3-phosphoshikimate 1-carboxyvinyltransferase (ZEAMMB73_Zm00001d045450) in Zea mays [A0A1D6NVZ6]

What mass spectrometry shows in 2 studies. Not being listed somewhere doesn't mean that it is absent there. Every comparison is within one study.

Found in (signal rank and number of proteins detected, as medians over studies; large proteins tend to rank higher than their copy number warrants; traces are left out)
  root  rank 540 of 980 (2 studies, 460 to 630)

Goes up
  PEG osmotic stress vs control in tolerant line — leaves of popcorn maize seedlings of the osmotic-tolerant inbred line 1824-2 — 2.3× (n=3)
  PEG osmotic stress vs control in sensitive line — leaves of popcorn maize seedlings of the osmotic-sensitive inbred line 1877-3 — 1.7× (n=3)